== Dnajc30 (DnaJ (Hsp40) homolog, subfamily C, member 30) in Rattus norvegicus ==

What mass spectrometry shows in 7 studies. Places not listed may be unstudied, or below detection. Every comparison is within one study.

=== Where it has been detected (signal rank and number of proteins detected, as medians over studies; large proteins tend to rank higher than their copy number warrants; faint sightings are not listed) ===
• kidney tubules: no. 2900 of 5900 (1 study)
• glomerulus: no. 3100 of 6200 (1 study)
• heart: no. 3200 of 5700 (2 studies, 2700 to 3700)
• spinal cord: no. 4400 of 7100 (1 study)
• hippocampus: no. 5500 of 8900 (2 studies, 4700 to 6300)
• INS-1E cells: no. 6200 of 10000 (1 study)

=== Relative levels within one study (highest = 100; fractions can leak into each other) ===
• fractions of INS-1E cells: nucleus 100, membranes 43, whole 24

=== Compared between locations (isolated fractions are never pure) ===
• nucleus vs total lysate, in Rattus norvegicus INS-1E cells: 4-fold higher (n=3)